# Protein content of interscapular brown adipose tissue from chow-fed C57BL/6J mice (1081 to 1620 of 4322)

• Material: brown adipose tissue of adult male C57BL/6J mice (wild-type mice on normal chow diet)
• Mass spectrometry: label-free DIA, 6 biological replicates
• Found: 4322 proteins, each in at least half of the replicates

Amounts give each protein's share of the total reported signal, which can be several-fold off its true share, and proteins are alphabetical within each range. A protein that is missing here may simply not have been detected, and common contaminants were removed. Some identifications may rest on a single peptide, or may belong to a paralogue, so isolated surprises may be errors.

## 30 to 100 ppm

| Gene | Protein name |
| --- | --- |
| Aamdc | Mth938 domain-containing protein |
| Aars1 | Alanine--tRNA ligase, cytoplasmic |
| Aarsd1 | Alanyl-tRNA editing protein Aarsd1 |
| Abcb10 | ATP-binding cassette sub-family B member 10, mitochondrial |
| Abcb7 | Iron-sulfur clusters transporter ABCB7, mitochondrial |
| Abce1 | ATP-binding cassette sub-family E member 1 |
| Abhd15 | Protein ABHD15 |
| Abhd16a | Phosphatidylserine lipase ABHD16A |
| Ablim1 | Actin-binding LIM protein 1 |
| Abracl | Costars family protein ABRACL |
| Ace | Angiotensin-converting enzyme |
| Acot7 | Cytosolic acyl coenzyme A thioester hydrolase |
| Acp6 | Lysophosphatidic acid phosphatase type 6 |
| Acsl5 | Long-chain-fatty-acid--CoA ligase 5 |
| Acss2 | Acetyl-coenzyme A synthetase, cytoplasmic |
| Acss3 | Acyl-CoA synthetase short-chain family member 3, mitochondrial |
| Actbl2 | Beta-actin-like protein 2 |
| Actn1 | Alpha-actinin-1 |
| Acy3 | N-acyl-aromatic-L-amino acid amidohydrolase (carboxylate-forming) |
| Acyp1 | Acylphosphatase-1 |
| Adprs | ADP-ribosylhydrolase ARH3 |
| Afg1l | AFG1-like ATPase |
| Afg3l1 | Mitochondrial inner membrane m-AAA protease component AFG3L1 |
| Agk | Acylglycerol kinase, mitochondrial |
| Aimp1 | Aminoacyl tRNA synthase complex-interacting multifunctional protein 1 |
| Akr1e2 | 1,5-anhydro-D-fructose reductase |
| Akr7a2 | Aflatoxin B1 aldehyde reductase member 2 |
| Akt2 | RAC-beta serine/threonine-protein kinase |
| Alas1 | 5-aminolevulinate synthase, non-specific, mitochondrial |
| Amacr | Alpha-methylacyl-CoA racemase |
| Ambp | Protein AMBP |
| Ampd1 | AMP deaminase 1 |
| Ank1 | Ankyrin-1 |
| Anxa1 | Annexin A1 |
| Anxa11 | Annexin A11 |
| Ap1b1 | AP-1 complex subunit beta-1 |
| Ap2a1 | AP-2 complex subunit alpha-1 |
| Ap2a2 | AP-2 complex subunit alpha-2 |
| Ap2m1 | AP-2 complex subunit mu |
| Apeh | Acylamino-acid-releasing enzyme |
| Apex1 | DNA repair nuclease/redox regulator APEX1 |
| Arcn1 | Coatomer subunit delta |
| Arf6 | ADP-ribosylation factor 6 |
| Arl1 | ADP-ribosylation factor-like protein 1 |
| Arl2 | ADP-ribosylation factor-like protein 2 |
| Arl6ip1 | ADP-ribosylation factor-like protein 6-interacting protein 1 |
| Arl6ip5 | PRA1 family protein 3 |
| Arpc1b | Actin-related protein 2/3 complex subunit 1B |
| Arpc5l | Actin-related protein 2/3 complex subunit 5-like protein |
| Arsa | Arylsulfatase A |
| Art3 | Ecto-ADP-ribosyltransferase 3 |
| Asah1 | Acid ceramidase |
| Atad1 | Outer mitochondrial transmembrane helix translocase |
| Atp1b1 | Sodium/potassium-transporting ATPase subunit beta-1 |
| Atp5me | ATP synthase F(0) complex subunit e, mitochondrial |
| Atp5mg | ATP synthase F(0) complex subunit g, mitochondrial |
| Atp5mk | ATP synthase F(0) complex subunit k, mitochondrial |
| Atp6v0d1 | V-type proton ATPase subunit d 1 |
| Atpaf1 | ATP synthase mitochondrial F1 complex assembly factor 1 |
| Avil | Advillin |
| Azgp1 | Zinc-alpha-2-glycoprotein |
| Bag6 | Large proline-rich protein BAG6 |
| Bcam | Basal cell adhesion molecule |
| Bcs1l | Mitochondrial chaperone BCS1 |
| Bin1 | Myc box-dependent-interacting protein 1 |
| Blmh | Bleomycin hydrolase |
| Bola1 | BolA-like protein 1 |
| Bst2 | Bone marrow stromal antigen 2 |
| Bzw1 | eIF5-mimic protein 2 |
| C5 | Complement C5 |
| Cab39 | Calcium-binding protein 39 |
| Cacybp | Calcyclin-binding protein |
| Camk2d | Calcium/calmodulin-dependent protein kinase type II subunit delta |
| Cap1 | Adenylyl cyclase-associated protein 1 |
| Capg | Macrophage-capping protein |
| Capn1 | Calpain-1 catalytic subunit |
| Caprin1 | Caprin-1 |
| Casq2 | Calsequestrin-2 |
| Cast | Calpastatin |
| Cavin3 | Caveolae-associated protein 3 |
| Cbr2 | Carbonyl reductase [NADPH] 2 |
| Cbr3 | Carbonyl reductase [NADPH] 3 |
| Cd38 | ADP-ribosyl cyclase/cyclic ADP-ribose hydrolase 1 |
| Cd47 | Leukocyte surface antigen CD47 |
| Cd93 | Complement component C1q receptor |
| Cdc37 | Hsp90 co-chaperone Cdc37 |
| Cdh13 | Cadherin-13 |
| Cdipt | CDP-diacylglycerol--inositol 3-phosphatidyltransferase |
| Cdk5 | Cyclin-dependent kinase 5 |
| Cdnf | Cerebral dopamine neurotrophic factor |
| Cfap54 | Cilia- and flagella-associated protein 54 |
| Cfb | Complement factor B |
| Cfh | Complement factor H |
| Cfi | Complement factor I |
| Chchd6 | MICOS complex subunit Mic25 |
| Chchd7 | Coiled-coil-helix-coiled-coil-helix domain-containing protein 7 |
| Chmp4b | Charged multivesicular body protein 4b |
| Chp1 | Calcineurin B homologous protein 1 |
| Cisd2 | CDGSH iron-sulfur domain-containing protein 2 |
| Clic5 | Chloride intracellular channel protein 5 |
| Clint1 | Clathrin interactor 1 |
| Clpb | Mitochondrial disaggregase |
| Clpx | ATP-dependent clpX-like chaperone, mitochondrial |
| Cltb | Clathrin light chain B |
| Clu | Clusterin |
| Cmbl | Carboxymethylenebutenolidase homolog |
| Cnn1 | Calponin-1 |
| Coa3 | Cytochrome c oxidase assembly factor 3 homolog, mitochondrial |
| Col5a1 | Collagen alpha-1(V) chain |
| Copb1 | Coatomer subunit beta |
| Copg1 | Coatomer subunit gamma-1 |
| Cops2 | COP9 signalosome complex subunit 2 |
| Cops3 | COP9 signalosome complex subunit 3 |
| Cops4 | COP9 signalosome complex subunit 4 |
| Copz1 | Coatomer subunit zeta-1 |
| Coq3 | Ubiquinone biosynthesis O-methyltransferase, mitochondrial |
| Coq4 | Ubiquinone biosynthesis protein COQ4 homolog, mitochondrial |
| Cp | Ceruloplasmin |
| Cpa3 | Mast cell carboxypeptidase A |
| Cpne3 | Copine-3 |
| Cpped1 | Serine/threonine-protein phosphatase CPPED1 |
| Cpq | Carboxypeptidase Q |
| Cr1l | Complement component receptor 1-like protein |
| Creld1 | Protein disulfide isomerase Creld1 |
| Crk | Adapter molecule crk |
| Crkl | Crk-like protein |
| Cse1l | Exportin-2 |
| Csrp3 | Cysteine and glycine-rich protein 3 |
| Cst3 | Cystatin-C |
| Ctbp1 | C-terminal-binding protein 1 |
| Ctnna1 | Catenin alpha-1 |
| Ctsf | Cathepsin F |
| Cul5 | Cullin-5 |
| Cutc | Copper homeostasis protein cutC homolog |
| Cxadr | Coxsackievirus and adenovirus receptor homolog |
| Cyb5r1 | NADH-cytochrome b5 reductase 1 |
| Cygb | Cytoglobin |
| Cyp2e1 | Cytochrome P450 2E1 |
| Dag1 | Dystroglycan 1 |
| Dap3 | Small ribosomal subunit protein mS29 |
| Dcaf8 | DDB1- and CUL4-associated factor 8 |
| Dctn1 | Dynactin subunit 1 |
| Dctn2 | Dynactin subunit 2 |
| Ddah1 | N(G),N(G)-dimethylarginine dimethylaminohydrolase 1 |
| Ddah2 | Putative hydrolase DDAH2 |
| Ddb1 | DNA damage-binding protein 1 |
| Ddx17 | Probable ATP-dependent RNA helicase DDX17 |
| Deptor | DEP domain-containing mTOR-interacting protein |
| Derl1 | Derlin-1 |
| Dglucy | D-glutamate cyclase, mitochondrial |
| Dhrs7 | Dehydrogenase/reductase SDR family member 7 |
| Dhx9 | ATP-dependent RNA helicase A |
| Dido1 | Death-inducer obliterator 1 |
| Dlg1 | Disks large homolog 1 |
| Dmtn | Dematin |
| Dnaja1 | DnaJ homolog subfamily A member 1 |
| Dnaja2 | DnaJ homolog subfamily A member 2 |
| Dnm2 | Dynamin-2 |
| Dtymk | Thymidylate kinase |
| Dysf | Dysferlin |
| Ehd3 | EH domain-containing protein 3 |
| Ehd4 | EH domain-containing protein 4 |
| Eif2b5 | Translation initiation factor eIF2B subunit epsilon |
| Eif2s2 | Eukaryotic translation initiation factor 2 subunit 2 |
| Eif3d | Eukaryotic translation initiation factor 3 subunit D |
| Eif3f | Eukaryotic translation initiation factor 3 subunit F |
| Eif3h | Eukaryotic translation initiation factor 3 subunit H |
| Eif3k | Eukaryotic translation initiation factor 3 subunit K |
| Eif3l | Eukaryotic translation initiation factor 3 subunit L |
| Eif4b | Eukaryotic translation initiation factor 4B |
| Eif4g1 | Eukaryotic translation initiation factor 4 gamma 1 |
| Eloc | Elongin-C |
| Emc1 | ER membrane protein complex subunit 1 |
| Emc4 | ER membrane protein complex subunit 4 |
| Emd | Emerin |
| Eml2 | Echinoderm microtubule-associated protein-like 2 |
| Entpd2 | Ectonucleoside triphosphate diphosphohydrolase 2 |
| Ephx1 | Epoxide hydrolase 1 |
| Eps15l1 | Epidermal growth factor receptor substrate 15-like 1 |
| Erap1 | Endoplasmic reticulum aminopeptidase 1 |
| Ergic1 | Endoplasmic reticulum-Golgi intermediate compartment protein 1 |
| Erh | Enhancer of rudimentary homolog |
| Erp29 | Endoplasmic reticulum resident protein 29 |
| Esyt2 | Extended synaptotagmin-2 |
| F11r | Junctional adhesion molecule A |
| F2 | Prothrombin |
| Faf2 | FAS-associated factor 2 |
| Farp1 | FERM, ARHGEF and pleckstrin domain-containing protein 1 |
| Fech | Ferrochelatase, mitochondrial |
| Fis1 | Mitochondrial fission 1 protein |
| Flad1 | FAD synthase |
| Flnb | Filamin-B |
| Fscn1 | Fascin |
| Fubp1 | Far upstream element-binding protein 1 |
| Fxr2 | RNA-binding protein FXR2 |
| Fxyd1 | Phospholemman |
| Gale | UDP-glucose 4-epimerase |
| Gc | Vitamin D-binding protein |
| Gclm | Glutamate--cysteine ligase regulatory subunit |
| Gcn1 | Stalled ribosome sensor GCN1 |
| Gfer | FAD-linked sulfhydryl oxidase ALR |
| Gfm2 | Ribosome-releasing factor 2, mitochondrial |
| Gfus | GDP-L-fucose synthase |
| Git2 | ARF GTPase-activating protein GIT2 |
| Gmppb | Mannose-1-phosphate guanylyltransferase catalytic subunit beta |
| Gnaq | Guanine nucleotide-binding protein G(q) subunit alpha |
| Gpam | Glycerol-3-phosphate acyltransferase 1, mitochondrial |
| Gphn | Gephyrin |
| Gpihbp1 | Glycosylphosphatidylinositol-anchored high density lipoprotein-binding protein 1 |
| Gps1 | COP9 signalosome complex subunit 1 |
| Gstt1 | Glutathione S-transferase theta-1 |
| H1-1 | Histone H1.1 |
| H2-Ab1 | H-2 class II histocompatibility antigen, A beta chain |
| Hagh | Hydroxyacylglutathione hydrolase, mitochondrial |
| Hars2 | Histidine--tRNA ligase, mitochondrial |
| Hdac1 | Histone deacetylase 1 |
| Hdhd3 | Haloacid dehalogenase-like hydrolase domain-containing protein 3 |
| Hhatl | Protein-cysteine N-palmitoyltransferase HHAT-like protein |
| Hint3 | Adenosine 5'-monophosphoramidase HINT3 |
| Hk1 | Hexokinase-1 |
| Hm13 | Signal peptide peptidase |
| Hmgb1 | High mobility group protein B1 |
| Hnmt | Histamine N-methyltransferase |
| Hnrnpc | Heterogeneous nuclear ribonucleoproteins C1/C2 |
| Hnrnpf | Heterogeneous nuclear ribonucleoprotein F |
| Hnrnph1 | Heterogeneous nuclear ribonucleoprotein H |
| Hnrnpul2 | Heterogeneous nuclear ribonucleoprotein U-like protein 2 |
| Hp1bp3 | Heterochromatin protein 1-binding protein 3 |
| Hprt1 | Hypoxanthine-guanine phosphoribosyltransferase |
| Hras | GTPase HRas |
| Hrg | Histidine-rich glycoprotein |
| Hspa12a | Heat shock 70 kDa protein 12A |
| Hspa4l | Heat shock 70 kDa protein 4L |
| Hspb8 | Heat shock protein beta-8 |
| Hsph1 | Heat shock protein 105 kDa |
| Iars1 | Isoleucine--tRNA ligase, cytoplasmic |
| Iba57 | Iron-sulfur cluster assembly factor IBA57, mitochondrial |
| Ighm | Immunoglobulin heavy constant mu |
| Ilk | Scaffold protein ILK |
| Impa2 | Inositol monophosphatase 2 |
| Impdh1 | Inosine-5'-monophosphate dehydrogenase 1 |
| Iscu | Iron-sulfur cluster assembly enzyme ISCU |
| Isg15 | Ubiquitin-like protein ISG15 |
| Itga1 | Integrin alpha-1 |
| Itga6 | Integrin alpha-6 |
| Itga7 | Integrin alpha-7 |
| Itih1 | Inter-alpha-trypsin inhibitor heavy chain H1 |
| Itpa | Inosine triphosphate pyrophosphatase |
| Kank3 | KN motif and ankyrin repeat domain-containing protein 3 |
| Kctd12 | BTB/POZ domain-containing protein KCTD12 |
| Khdrbs1 | KH domain-containing, RNA-binding, signal transduction-associated protein 1 |
| Khsrp | Far upstream element-binding protein 2 |
| Klhl41 | Kelch-like protein 41 |
| L2hgdh | L-2-hydroxyglutarate dehydrogenase, mitochondrial |
| Lama5 | Laminin subunit alpha-5 |
| Lamp1 | Lysosome-associated membrane glycoprotein 1 |
| Lamtor1 | Ragulator complex protein LAMTOR1 |
| Lamtor2 | Ragulator complex protein LAMTOR2 |
| Lars2 | Probable leucine--tRNA ligase, mitochondrial |
| Lbr | Delta(14)-sterol reductase LBR |
| Lims1 | LIM and senescent cell antigen-like-containing domain protein 1 |
| Lin7c | Protein lin-7 homolog C |
| Lmf1 | Lipase maturation factor 1 |
| Lpl | Lipoprotein lipase |
| Lsm2 | U6 snRNA-associated Sm-like protein LSm2 |
| Lsm8 | U6 snRNA-associated Sm-like protein LSm8 |
| Macroh2a1 | Core histone macro-H2A.1 |
| Magt1 | Dolichyl-diphosphooligosaccharide--protein glycosyltransferase subunit MAGT1 |
| Map3k20 | Mitogen-activated protein kinase kinase kinase 20 |
| Mapk14 | Mitogen-activated protein kinase 14 |
| Mapk3 | Mitogen-activated protein kinase 3 |
| Mapre1 | Microtubule-associated protein RP/EB family member 1 |
| Marchf5 | E3 ubiquitin-protein ligase MARCHF5 |
| Mat2a | S-adenosylmethionine synthase isoform type-2 |
| Matr3 | Matrin-3 |
| Mcpt4 | Mast cell protease 4 |
| Mcrip2 | MAPK regulated corepressor interacting protein 2 |
| Mcts1 | Malignant T-cell-amplified sequence 1 |
| Me3 | NADP-dependent malic enzyme, mitochondrial |
| Memo1 | Protein MEMO1 |
| Mesd | LRP chaperone MESD |
| Mfap2 | Microfibrillar-associated protein 2 |
| Mfn1 | Mitofusin-1 |
| Mgst3 | Glutathione S-transferase 3, mitochondrial |
| Mien1 | Migration and invasion enhancer 1 |
| Mindy1 | Ubiquitin carboxyl-terminal hydrolase MINDY-1 |
| Mipep | Mitochondrial intermediate peptidase |
| Mmaa | Methylmalonic aciduria type A homolog, mitochondrial |
| Mmab | Corrinoid adenosyltransferase MMAB |
| Mri1 | Methylthioribose-1-phosphate isomerase |
| Mrpl1 | Large ribosomal subunit protein uL1m |
| Mrpl10 | Large ribosomal subunit protein uL10m |
| Mrpl15 | Large ribosomal subunit protein uL15m |
| Mrpl22 | Large ribosomal subunit protein uL22m |
| Mrpl24 | Large ribosomal subunit protein uL24m |
| Mrpl28 | Large ribosomal subunit protein bL28m |
| Mrpl38 | Large ribosomal subunit protein mL38 |
| Mrpl4 | Large ribosomal subunit protein uL4m |
| Mrpl44 | Large ribosomal subunit protein mL44 |
| Mrpl50 | Large ribosomal subunit protein mL50 |
| Mrpl53 | Large ribosomal subunit protein mL53 |
| Mrpl58 | Large ribosomal subunit protein mL62 |
| Mrps10 | Small ribosomal subunit protein uS10m |
| Mrps15 | Small ribosomal subunit protein uS15m |
| Mrps2 | Small ribosomal subunit protein uS2m |
| Mrps23 | Small ribosomal subunit protein mS23 |
| Mrps26 | Small ribosomal subunit protein mS26 |
| Mrps28 | Small ribosomal subunit protein bS1m |
| Mrps34 | Small ribosomal subunit protein mS34 |
| Mrps5 | Small ribosomal subunit protein uS5m |
| Mrps9 | Small ribosomal subunit protein uS9m |
| Msrb2 | Methionine-R-sulfoxide reductase B2, mitochondrial |
| Mtarc2 | Mitochondrial amidoxime reducing component 2 |
| Mtfp1 | Mitochondrial fission process protein 1 |
| Mtfr1l | Mitochondrial fission regulator 1-like |
| Mthfd1 | C-1-tetrahydrofolate synthase, cytoplasmic |
| Myadm | Myeloid-associated differentiation marker |
| Mydgf | Myeloid-derived growth factor |
| Myl12b | Myosin regulatory light chain 12B |
| Nadk2 | NAD kinase 2, mitochondrial |
| Naga | Alpha-N-acetylgalactosaminidase |
| Nckap1 | Nck-associated protein 1 |
| Ncln | BOS complex subunit NCLN |
| Ndrg3 | Protein NDRG3 |
| Ndufa8 | NADH dehydrogenase [ubiquinone] 1 alpha subcomplex subunit 8 |
| Ndufab1 | Acyl carrier protein, mitochondrial |
| Ndufb2 | NADH dehydrogenase [ubiquinone] 1 beta subcomplex subunit 2, mitochondrial |
| Nefl | Neurofilament light polypeptide |
| Nfia | Nuclear factor 1 A-type |
| Nfu1 | NFU1 iron-sulfur cluster scaffold homolog, mitochondrial |
| Nid2 | Nidogen-2 |
| Nol3 | Nucleolar protein 3 |
| Npepl1 | Probable aminopeptidase NPEPL1 |
| Npepps | Puromycin-sensitive aminopeptidase |
| Npm1 | Nucleophosmin |
| Npr3 | Atrial natriuretic peptide receptor 3 |
| Nsfl1c | NSFL1 cofactor p47 |
| Nudc | Nuclear migration protein nudC |
| Opa3 | Optic atrophy 3 protein homolog |
| Osbpl1a | Oxysterol-binding protein-related protein 1 |
| Osbpl9 | Oxysterol-binding protein-related protein 9 |
| Ostf1 | Osteoclast-stimulating factor 1 |
| Oxnad1 | Oxidoreductase NAD-binding domain-containing protein 1 |
| Pacsin2 | Protein kinase C and casein kinase substrate in neurons protein 2 |
| Padi2 | Protein-arginine deiminase type-2 |
| Pafah1b1 | Platelet-activating factor acetylhydrolase IB subunit beta |
| Pak2 | Serine/threonine-protein kinase PAK 2 |
| Pank1 | Pantothenate kinase 1 |
| Pck2 | Phosphoenolpyruvate carboxykinase [GTP], mitochondrial |
| Pcmt1 | Protein-L-isoaspartate(D-aspartate) O-methyltransferase |
| Pcyt1a | Choline-phosphate cytidylyltransferase A |
| Pcyt2 | Ethanolamine-phosphate cytidylyltransferase |
| Pdcd6 | Programmed cell death protein 6 |
| Pdcd6ip | Programmed cell death 6-interacting protein |
| Pdia4 | Protein disulfide-isomerase A4 |
| Pdlim1 | PDZ and LIM domain protein 1 |
| Pdpr | Pyruvate dehydrogenase phosphatase regulatory subunit, mitochondrial |
| Pecam1 | Platelet endothelial cell adhesion molecule |
| Pecr | Peroxisomal trans-2-enoyl-CoA reductase |
| Pex19 | Peroxisomal biogenesis factor 19 |
| Pfkfb1 | 6-phosphofructo-2-kinase/fructose-2,6-bisphosphatase 1 |
| Pgm2 | Phosphopentomutase |
| Phkb | Phosphorylase b kinase regulatory subunit beta |
| Phospho1 | Phosphoethanolamine/phosphocholine phosphatase |
| Phpt1 | 14 kDa phosphohistidine phosphatase |
| Pitpna | Phosphatidylinositol transfer protein alpha isoform |
| Pitrm1 | Presequence protease, mitochondrial |
| Plaat3 | Phospholipase A and acyltransferase 3 |
| Plbd1 | Phospholipase B-like 1 |
| Plp2 | Proteolipid protein 2 |
| Pnpla8 | Calcium-independent phospholipase A2-gamma |
| Pnpt1 | Polyribonucleotide nucleotidyltransferase 1, mitochondrial |
| Pon1 | Serum paraoxonase/arylesterase 1 |
| Pon2 | Serum paraoxonase/arylesterase 2 |
| Pon3 | Serum paraoxonase/lactonase 3 |
| Ppid | Peptidyl-prolyl cis-trans isomerase D |
| Ppp1cb | Serine/threonine-protein phosphatase PP1-beta catalytic subunit |
| Ppp2r2a | Serine/threonine-protein phosphatase 2A 55 kDa regulatory subunit B alpha isoform |
| Ppp4c | Serine/threonine-protein phosphatase 4 catalytic subunit |
| Preb | Guanine nucleotide-exchange factor SEC12 |
| Prg2 | Bone marrow proteoglycan |
| Prkag1 | 5'-AMP-activated protein kinase subunit gamma-1 |
| Prodh | Proline dehydrogenase 1, mitochondrial |
| Prpf19 | Pre-mRNA-processing factor 19 |
| Prpf8 | Pre-mRNA-processing-splicing factor 8 |
| Prph | Peripherin |
| Prxl2b | Prostamide/prostaglandin F synthase |
| Psma2 | Proteasome subunit alpha type-2 |
| Psmb3 | Proteasome subunit beta type-3 |
| Psmb4 | Proteasome subunit beta type-4 |
| Psmb5 | Proteasome subunit beta type-5 |
| Psmc6 | 26S proteasome regulatory subunit 10B |
| Psmd12 | 26S proteasome non-ATPase regulatory subunit 12 |
| Psmd3 | 26S proteasome non-ATPase regulatory subunit 3 |
| Psmd4 | 26S proteasome non-ATPase regulatory subunit 4 |
| Psmd5 | 26S proteasome non-ATPase regulatory subunit 5 |
| Psmd8 | 26S proteasome non-ATPase regulatory subunit 8 |
| Psmd9 | 26S proteasome non-ATPase regulatory subunit 9 |
| Psph | Phosphoserine phosphatase |
| Ptbp1 | Polypyrimidine tract-binding protein 1 |
| Ptpn11 | Tyrosine-protein phosphatase non-receptor type 11 |
| Pura | Transcriptional activator protein Pur-alpha |
| Pycr3 | Pyrroline-5-carboxylate reductase 3 |
| Q8C5K5 | Uncharacterized protein CXorf38 homolog |
| Qars1 | Glutamine--tRNA ligase |
| Qki | KH domain-containing RNA-binding protein QKI |
| Rab3d | Ras-related protein Rab-3D |
| Rab9a | Ras-related protein Rab-9A |
| Rabggta | Geranylgeranyl transferase type-2 subunit alpha |
| Rabggtb | Geranylgeranyl transferase type-2 subunit beta |
| Rad23a | UV excision repair protein RAD23 homolog A |
| Ranbp1 | Ran-specific GTPase-activating protein |
| Rap2b | Ras-related protein Rap-2b |
| Rars1 | Arginine--tRNA ligase, cytoplasmic |
| Rars2 | Probable arginine--tRNA ligase, mitochondrial |
| Rbbp4 | Histone-binding protein RBBP4 |
| Rbm14 | RNA-binding protein 14 |
| Rbpms | RNA-binding protein with multiple splicing |
| Rdh14 | Retinol dehydrogenase 14 |
| Rfk | Riboflavin kinase |
| Rheb | GTP-binding protein Rheb |
| Rida | 2-iminobutanoate/2-iminopropanoate deaminase |
| Rigi | Antiviral innate immune response receptor RIG-I |
| Rimoc1 | RAB7A-interacting MON1-CCZ1 complex subunit 1 |
| Rpl18a | Large ribosomal subunit protein eL20 |
| Rpl3 | Large ribosomal subunit protein uL3 |
| Rpl30 | Large ribosomal subunit protein eL30 |
| Rpl36a | Large ribosomal subunit protein eL42 |
| Rpl39 | Large ribosomal subunit protein eL39 |
| Rpl5 | Large ribosomal subunit protein uL18 |
| Rpn2 | Dolichyl-diphosphooligosaccharide--protein glycosyltransferase subunit 2 |
| Rps11 | Small ribosomal subunit protein uS17 |
| Rps17 | Small ribosomal subunit protein eS17 |
| Rps21 | Small ribosomal subunit protein eS21 |
| Rps23 | Small ribosomal subunit protein uS12 |
| Rps27l | Small ribosomal subunit protein eS27-like |
| Rps3a | Small ribosomal subunit protein eS1 |
| Rtn2 | Reticulon-2 |
| Rtn3 | Reticulon-3 |
| Ruvbl1 | RuvB-like 1 |
| S100a11 | Protein S100-A11 |
| Saa4 | Serum amyloid A-4 protein |
| Safb | Scaffold attachment factor B1 |
| Sarnp | SAP domain-containing ribonucleoprotein |
| Scrn2 | Secernin-2 |
| Sec11a | Signal peptidase complex catalytic subunit SEC11A |
| Sec13 | Protein SEC13 homolog |
| Sec61a1 | Protein transport protein Sec61 subunit alpha isoform 1 |
| Septin11 | Septin-11 |
| Septin4 | Septin-4 |
| Septin8 | Septin-8 |
| Serbp1 | SERPINE1 mRNA-binding protein 1 |
| Serpinb1a | Leukocyte elastase inhibitor A |
| Serpinf2 | Alpha-2-antiplasmin |
| Set | Protein SET |
| Setd3 | Actin-histidine N-methyltransferase |
| Sfpq | Splicing factor, proline- and glutamine-rich |
| Sfxn5 | Sideroflexin-5 |
| Sgcb | Beta-sarcoglycan |
| Sgcd | Delta-sarcoglycan |
| Shmt1 | Serine hydroxymethyltransferase, cytosolic |
| Shmt2 | Serine hydroxymethyltransferase, mitochondrial |
| Sirt2 | NAD-dependent protein deacetylase sirtuin-2 |
| Sirt3 | NAD-dependent protein deacetylase sirtuin-3 |
| Skp1 | S-phase kinase-associated protein 1 |
| Slc22a3 | Solute carrier family 22 member 3 |
| Slc25a10 | Mitochondrial dicarboxylate carrier |
| Slc25a19 | Mitochondrial thiamine pyrophosphate carrier |
| Smurf1 | E3 ubiquitin-protein ligase SMURF1 |
| Snrpb/Snrpn | Small nuclear ribonucleoprotein-associated protein B |
| Snrpe | Small nuclear ribonucleoprotein E |
| Snrpg | Small nuclear ribonucleoprotein G |
| Snx2 | Sorting nexin-2 |
| Snx3 | Sorting nexin-3 |
| Snx6 | Sorting nexin-6 |
| Sorbs2 | Sorbin and SH3 domain-containing protein 2 |
| Sort1 | Sortilin |
| Spg7 | Mitochondrial inner membrane m-AAA protease component paraplegin |
| Spta1 | Spectrin alpha chain, erythrocytic 1 |
| Sqor | Sulfide:quinone oxidoreductase, mitochondrial |
| Srsf7 | Serine/arginine-rich splicing factor 7 |
| Sspn | Sarcospan |
| Stat1 | Signal transducer and activator of transcription 1 |
| Stat5a | Signal transducer and activator of transcription 5A |
| Stim1 | Stromal interaction molecule 1 |
| Stom | Stomatin |
| Stoml2 | Stomatin-like protein 2, mitochondrial |
| Strap | Serine-threonine kinase receptor-associated protein |
| Stt3a | Dolichyl-diphosphooligosaccharide--protein glycosyltransferase subunit STT3A |
| Stx4 | Syntaxin-4 |
| Sugt1 | Protein SGT1 homolog |
| Surf1 | Surfeit locus protein 1 |
| Synm | Synemin |
| Tardbp | TAR DNA-binding protein 43 |
| Tars1 | Threonine--tRNA ligase 1, cytoplasmic |
| Tbcb | Tubulin-folding cofactor B |
| Tbrg4 | FAST kinase domain-containing protein 4 |
| Tfam | Transcription factor A, mitochondrial |
| Timm29 | Mitochondrial import inner membrane translocase subunit Tim29 |
| Timmdc1 | Complex I assembly factor TIMMDC1, mitochondrial |
| Tinagl1 | Tubulointerstitial nephritis antigen-like |
| Tiprl | TIP41-like protein |
| Tm9sf3 | Transmembrane 9 superfamily member 3 |
| Tmed2 | Transmembrane emp24 domain-containing protein 2 |
| Tmem11 | Transmembrane protein 11, mitochondrial |
| Tmem258 | Dolichyl-diphosphooligosaccharide--protein glycosyltransferase subunit TMEM258 |
| Tmod3 | Tropomodulin-3 |
| Tmx1 | Thioredoxin-related transmembrane protein 1 |
| Tnnc1 | Troponin C, slow skeletal and cardiac muscles |
| Tnnt1 | Troponin T, slow skeletal muscle |
| Tpd52l2 | Tumor protein D54 |
| Tppp3 | Tubulin polymerization-promoting protein family member 3 |
| Trappc3 | Trafficking protein particle complex subunit 3 |
| Trim28 | Transcription intermediary factor 1-beta |
| Trnt1 | CCA tRNA nucleotidyltransferase 1, mitochondrial |
| Tubb2a | Tubulin beta-2A chain |
| Tubb2b | Tubulin beta-2B chain |
| Txndc17 | Thioredoxin domain-containing protein 17 |
| Txndc5 | Thioredoxin domain-containing protein 5 |
| U2af1 | Splicing factor U2AF 35 kDa subunit |
| Uba3 | NEDD8-activating enzyme E1 catalytic subunit |
| Ube2i | SUMO-conjugating enzyme UBC9 |
| Ube2k | Ubiquitin-conjugating enzyme E2 K |
| Ubr4 | E3 ubiquitin-protein ligase UBR4 |
| Ubxn1 | UBX domain-containing protein 1 |
| Uchl1 | Ubiquitin carboxyl-terminal hydrolase isozyme L1 |
| Ucp3 | Putative mitochondrial transporter UCP3 |
| Uggt1 | UDP-glucose:glycoprotein glucosyltransferase 1 |
| Uqcc1 | Ubiquinol-cytochrome c reductase complex assembly factor 1 |
| Uqcrq | Cytochrome b-c1 complex subunit 8 |
| Urod | Uroporphyrinogen decarboxylase |
| Uso1 | General vesicular transport factor p115 |
| Vat1 | Synaptic vesicle membrane protein VAT-1 homolog |
| Vwa5a | von Willebrand factor A domain-containing protein 5A |
| Wars1 | Tryptophan--tRNA ligase, cytoplasmic |
| Xpnpep3 | Xaa-Pro aminopeptidase 3 |
| Yars1 | Tyrosine--tRNA ligase, cytoplasmic |
| Ybx3 | Y-box-binding protein 3 |
| Yes1 | Tyrosine-protein kinase Yes |
| Zswim4 | Zinc finger SWIM domain-containing protein 4 |